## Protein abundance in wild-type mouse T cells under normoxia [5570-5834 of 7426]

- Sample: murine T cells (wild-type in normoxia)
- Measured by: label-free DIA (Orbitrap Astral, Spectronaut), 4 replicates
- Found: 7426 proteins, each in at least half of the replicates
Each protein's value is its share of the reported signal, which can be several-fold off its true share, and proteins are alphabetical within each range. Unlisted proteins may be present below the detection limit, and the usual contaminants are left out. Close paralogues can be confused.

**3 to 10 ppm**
Aar2 (Protein AAR2 homolog); Abcb8 (Mitochondrial potassium channel ATP-binding subunit); Acad11 (Acyl-CoA dehydrogenase family member 11); Acad8 (Isobutyryl-CoA dehydrogenase, mitochondrial); Acbd5 (Acyl-CoA-binding domain-containing protein 5); Adarb1 (Double-stranded RNA-specific editase 1); Adgrg5 (Adhesion G-protein coupled receptor G5); Akap10 (A-kinase anchor protein 10, mitochondrial); Alg1 (Chitobiosyldiphosphodolichol beta-mannosyltransferase); Alkbh8 (tRNA (carboxymethyluridine(34)-5-O)-methyltransferase ALKBH8); Ammecr1 (Nuclear protein AMMECR1); Ano6 (Anoctamin-6); Antkmt (Adenine nucleotide translocase lysine N-methyltransferase); Ap4m1 (AP-4 complex subunit mu-1); Ap5m1 (AP-5 complex subunit mu-1); Ap5z1 (AP-5 complex subunit zeta-1); Aplf (Aprataxin and PNK-like factor); Arap2 (Arf-GAP with Rho-GAP domain, ANK repeat and PH domain-containing protein 2); Arsa (Arylsulfatase A); As3mt (Arsenite methyltransferase); Asap1 (Arf-GAP with SH3 domain, ANK repeat and PH domain-containing protein 1); Asb3 (Ankyrin repeat and SOCS box protein 3); Atg12 (Ubiquitin-like protein ATG12).
Atp11a (Phospholipid-transporting ATPase IH); Atp13a3 (Polyamine-transporting ATPase 13A3); Atp2c1 (Calcium-transporting ATPase type 2C member 1); Atp8b2 (Phospholipid-transporting ATPase ID); Atp9b (Probable phospholipid-transporting ATPase IIB); Atrip (ATR-interacting protein); B4galt7 (Beta-1,4-galactosyltransferase 7); Bad (Bcl2-associated agonist of cell death); Bcar1 (Breast cancer anti-estrogen resistance protein 1); Bckdha (2-oxoisovalerate dehydrogenase subunit alpha, mitochondrial); Bcs1l (Mitochondrial chaperone BCS1); Bet1l (BET1-like protein); Bicra (BRD4-interacting chromatin-remodeling complex-associated protein); Bloc1s5 (Biogenesis of lysosome-related organelles complex 1 subunit 5); Brms1l (Breast cancer metastasis-suppressor 1-like protein); Bub1 (Mitotic checkpoint serine/threonine-protein kinase BUB1); Castor2 (Cytosolic arginine sensor for mTORC1 subunit 2); Ccdc167 (Coiled-coil domain-containing protein 167); Ccdc69 (Coiled-coil domain-containing protein 69); Ccdc88c (Protein Daple); Ccp110 (Centriolar coiled-coil protein of 110 kDa); Cd93 (Complement component C1q receptor); Cd96 (T-cell surface protein tactile).
Cdca7 (Cell division cycle-associated protein 7); Cdin1 (CDAN1-interacting nuclease 1); Cdk5rap2 (CDK5 regulatory subunit-associated protein 2); Cdkal1 (Threonylcarbamoyladenosine tRNA methylthiotransferase); Cenpq (Centromere protein Q); Cep120 (Centrosomal protein of 120 kDa); Cep72 (Centrosomal protein of 72 kDa); Cercam (Inactive glycosyltransferase 25 family member 3); Chkb (Choline/ethanolamine kinase); Clk1 (Dual specificity protein kinase CLK1); Clk2 (Dual specificity protein kinase CLK2); Clk4 (Dual specificity protein kinase CLK4); Cln5 (Bis(monoacylglycero)phosphate synthase CLN5); Clspn (Claspin); Cmtm6 (CKLF-like MARVEL transmembrane domain-containing protein 6); Cnnm4 (Metal transporter CNNM4); Cnst (Consortin); Coa5 (Cytochrome c oxidase assembly factor 5); Coq4 (Ubiquinone biosynthesis protein COQ4 homolog, mitochondrial); Coq5 (2-methoxy-6-polyprenyl-1,4-benzoquinol methylase, mitochondrial); Ctla2b (Protein CTLA-2-beta); Cyria (CYFIP-related Rac1 interactor A); Cyth2 (Cytohesin-2).
D17h6s53e (Uncharacterized protein C6orf47 homolog); Dapk3 (Death-associated protein kinase 3); Dapl1 (Death-associated protein-like 1); Dcp1b (mRNA-decapping enzyme 1B); Ddx11 (ATP-dependent DNA helicase DDX11); Dlg3 (Disks large homolog 3); Dnm1 (Dynamin-1); Dnm3 (Dynamin-3); Dnmt3b (DNA (cytosine-5)-methyltransferase 3B); Dus4l (tRNA-dihydrouridine(20a/20b) synthase [NAD(P)+]-like); Eef2k (Eukaryotic elongation factor 2 kinase); Eef2kmt (Protein-lysine N-methyltransferase EEF2KMT); Elovl5 (Very long chain fatty acid elongase 5); Emsy (BRCA2-interacting transcriptional repressor EMSY); Ercc5 (DNA excision repair protein ERCC-5); Esco1 (N-acetyltransferase ESCO1); Faap20 (Fanconi anemia core complex-associated protein 20); Fbxo33 (F-box only protein 33); Fbxo45 (F-box/SPRY domain-containing protein 1); Fcer1g (High affinity immunoglobulin epsilon receptor subunit gamma); Fchsd2 (F-BAR and double SH3 domains protein 2); Fig4 (Polyphosphoinositide phosphatase); Fiz1 (Flt3-interacting zinc finger protein 1).
Foxred1 (FAD-dependent oxidoreductase domain-containing protein 1); Galnt6 (Polypeptide N-acetylgalactosaminyltransferase 6); Gga2 (ADP-ribosylation factor-binding protein GGA2); Ggact (Gamma-glutamylaminecyclotransferase); Ghdc (GH3 domain-containing protein); Gpat4 (Glycerol-3-phosphate acyltransferase 4); Gramd1a (Protein Aster-A); Gramd1b (Protein Aster-B); Gstt1 (Glutathione S-transferase theta-1); Gtpbp2 (GTP-binding protein 2); Gzmg (Granzyme G); Hdac10 (Polyamine deacetylase HDAC10); Hdac8 (Histone deacetylase 8); Hemk1 (MTRF1L release factor glutamine methyltransferase); Hemk2 (Methyltransferase HEMK2); Herpud1 (Homocysteine-responsive endoplasmic reticulum-resident ubiquitin-like domain member 1 protein); Hgsnat (Heparan-alpha-glucosaminide N-acetyltransferase); Hlcs (Biotin--protein ligase); Hspbap1 (HSPB1-associated protein 1); Icam1 (Intercellular adhesion molecule 1); Idnk (Probable gluconokinase); Ifih1 (Interferon-induced helicase C domain-containing protein 1); Ifrd1 (Interferon-related developmental regulator 1).
Ift22 (Intraflagellar transport protein 22 homolog); Ikzf5 (Zinc finger protein Pegasus); Ipcef1 (Interactor protein for cytohesin exchange factors 1); Irf9 (Interferon regulatory factor 9); Itfg2 (KICSTOR complex protein ITFG2); Itga4 (Integrin alpha-4); Itpr2 (Inositol 1,4,5-trisphosphate-gated calcium channel ITPR2); Kat5 (Histone acetyltransferase KAT5); Kif1b (Kinesin-like protein KIF1B); Klf16 (Krueppel-like factor 16); L3mbtl2 (Lethal(3)malignant brain tumor-like protein 2); Letmd1 (LETM1 domain-containing protein 1); Lrp10 (Low-density lipoprotein receptor-related protein 10); Maco1 (Macoilin); Mafk (Transcription factor MafK); Malsu1 (Mitochondrial assembly of ribosomal large subunit protein 1); Man1b1 (Endoplasmic reticulum mannosyl-oligosaccharide 1,2-alpha-mannosidase); Mastl (Serine/threonine-protein kinase greatwall); Mbtd1 (MBT domain-containing protein 1); Mccc2 (Methylcrotonoyl-CoA carboxylase beta chain, mitochondrial); Med30 (Mediator of RNA polymerase II transcription subunit 30); Med31 (Mediator of RNA polymerase II transcription subunit 31); Mettl5 (rRNA N(6)-adenosine-methyltransferase METTL5).
Mettl9 (Protein-L-histidine N-pros-methyltransferase); Mfge8 (Lactadherin); Mgarp (Protein MGARP); Mgst3 (Glutathione S-transferase 3, mitochondrial); Micu2 (Calcium uptake protein 2, mitochondrial); Mif4gd (MIF4G domain-containing protein); Mrnip (MRN complex-interacting protein); Mrtfa (Myocardin-related transcription factor A); Mrtfb (Myocardin-related transcription factor B); Ms4a6b (Membrane-spanning 4-domains subfamily A member 6B); Msl2 (E3 ubiquitin-protein ligase MSL2); Mysm1 (Deubiquitinase MYSM1); Naa38 (N-alpha-acetyltransferase 38, NatC auxiliary subunit); Naaa (N-acylethanolamine-hydrolyzing acid amidase); Nadsyn1 (Glutamine-dependent NAD(+) synthetase); Nat9 (Alpha/beta-tubulin-N-acetyltransferase 9); Ncf4 (Neutrophil cytosol factor 4); Ndfip1 (NEDD4 family-interacting protein 1); Ndor1 (NADPH-dependent diflavin oxidoreductase 1); Ndufaf4 (NADH dehydrogenase [ubiquinone] 1 alpha subcomplex assembly factor 4); Ndufaf5 (Arginine-hydroxylase NDUFAF5, mitochondrial); Neil1 (Endonuclease 8-like 1); Nfic (Nuclear factor 1 C-type).
Niban2 (Protein Niban 2); Nlrp4c (NACHT, LRR and PYD domains-containing protein 4C); Nlrx1 (NLR family member X1); Nudt1 (Oxidized purine nucleoside triphosphate hydrolase); Nudt8 (Mitochondrial coenzyme A diphosphatase NUDT8); Ogg1 (N-glycosylase/DNA lyase); Opa3 (Optic atrophy 3 protein homolog); Ormdl2 (ORM1-like protein 2); Oxld1 (Oxidoreductase-like domain-containing protein 1); Paat (ATPase PAAT); Pacs2 (Phosphofurin acidic cluster sorting protein 2); Patz1 (POZ (BTB) and AT hook-containing zinc finger 1); Paxx (Protein PAXX); Pcgf5 (Polycomb group RING finger protein 5); Pcgf6 (Polycomb group RING finger protein 6); Pde7a (High affinity 3',5'-cyclic-AMP phosphodiesterase 7A); Pdia5 (Protein disulfide-isomerase A5); Pdp1 ([Pyruvate dehydrogenase [acetyl-transferring]]-phosphatase 1, mitochondrial); Phyh (Phytanoyl-CoA dioxygenase, peroxisomal); Pkmyt1 (Membrane-associated tyrosine- and threonine-specific cdc2-inhibitory kinase); Ppp6r2 (Serine/threonine-protein phosphatase 6 regulatory subunit 2); Prkci (Protein kinase C iota type); Prr12 (Proline-rich protein 12).
Psmc3ip (Homologous-pairing protein 2 homolog); Ptdss1 (Phosphatidylserine synthase 1); Q3TTL0 (Uncharacterized protein C3orf38 homolog); Q8C3W1 (Uncharacterized protein C1orf198 homolog); Q9CRW3 (UPF0538 protein C2orf76 homolog); Q9CYI0 (Protein Njmu-R1); R3hcc1l (Coiled-coil domain-containing protein R3HCC1L); Rab37 (Ras-related protein Rab-37); Rad51c (DNA repair protein RAD51 homolog 3); Rad54b (DNA repair and recombination protein RAD54B); Rangrf (Ran guanine nucleotide release factor); Rbl2 (Retinoblastoma-like protein 2); Rc3h1 (Roquin-1); Rcbtb2 (RCC1 and BTB domain-containing protein 2); Rdh14 (Retinol dehydrogenase 14); REFSEQ; Repin1 (DNA-binding protein REPIN1); Rhbdf2 (Inactive rhomboid protein 2); Rnf115 (E3 ubiquitin-protein ligase RNF115); Rnf121 (E3 ubiquitin ligase Rnf121); Rusf1 (RUS family member 1); S100pbp (S100P-binding protein); Sap30l (Histone deacetylase complex subunit SAP30L).
Sapcd2 (Suppressor APC domain-containing protein 2); Sfxn2 (Sideroflexin-2); Sh3bp2 (SH3 domain-binding protein 2); Siae (Sialate O-acetylesterase); Slamf1 (Signaling lymphocytic activation molecule); Slc30a5 (Proton-coupled zinc antiporter SLC30A5); Slc4a7 (Sodium bicarbonate cotransporter 3); Slc6a6 (Sodium- and chloride-dependent taurine transporter); Smyd2 (N-lysine methyltransferase SMYD2); Snx19 (Sorting nexin-19); Sorl1 (Sortilin-related receptor); Stk11ip (Serine/threonine-protein kinase 11-interacting protein); Stk3 (Serine/threonine-protein kinase 3); Stx11 (Syntaxin-11); Taf11 (Transcription initiation factor TFIID subunit 11); Taf3 (Transcription initiation factor TFIID subunit 3); Tbc1d31 (TBC1 domain family member 31); Tefm (Transcription elongation factor, mitochondrial); Thtpa (Thiamine-triphosphatase); Timm22 (Mitochondrial import inner membrane translocase subunit Tim22); Tlk1 (Serine/threonine-protein kinase tousled-like 1); Tmed1 (Transmembrane emp24 domain-containing protein 1); Tmem19 (Transmembrane protein 19).
Tmem237 (Transmembrane protein 237); Tmem50a (Transmembrane protein 50A); Tmem68 (DGAT1/2-independent enzyme synthesizing storage lipids); Tnfrsf1b (Tumor necrosis factor receptor superfamily member 1B); Togaram1 (TOG array regulator of axonemal microtubules protein 1); Tom1l2 (TOM1-like protein 2); Traf3ip2 (E3 ubiquitin ligase TRAF3IP2); Trappc14 (Trafficking protein particle complex subunit 14); Trim26 (Tripartite motif-containing protein 26); Trmu (Mitochondrial tRNA-specific 2-thiouridylase 1); Tti2 (TELO2-interacting protein 2); Tubb3 (Tubulin beta-3 chain); Tubgcp6 (Gamma-tubulin complex component 6); Txndc15 (Thioredoxin domain-containing protein 15); Uqcc1 (Ubiquinol-cytochrome c reductase complex assembly factor 1); Usb1 (U6 snRNA phosphodiesterase 1); Usp28 (Ubiquitin carboxyl-terminal hydrolase 28); Vps8 (Vacuolar protein sorting-associated protein 8 homolog); Wdr54 (WD repeat-containing protein 54); Wdr62 (WD repeat-containing protein 62); Xpc (DNA repair protein complementing XP-C cells homolog); Xrcc4 (DNA repair protein XRCC4); Ydjc (Carbohydrate deacetylase).
Zbtb14 (Zinc finger and BTB domain-containing protein 14); Zbtb32 (Zinc finger and BTB domain-containing protein 32); Zc3h12d (Probable ribonuclease ZC3H12D); Zc3h8 (Zinc finger CCCH domain-containing protein 8); Zdhhc21 (Palmitoyltransferase ZDHHC21); Zfand5 (AN1-type zinc finger protein 5); Zfp809 (Zinc finger protein 809); Zfyve1 (Zinc finger FYVE domain-containing protein 1); Zmiz2 (Zinc finger MIZ domain-containing protein 2); Znf583 (Zinc finger protein 583); Znf865 (Zinc finger protein 865); Zrsr2-ps1 (U2 small nuclear ribonucleoprotein auxiliary factor 35 kDa subunit-related protein 2-like).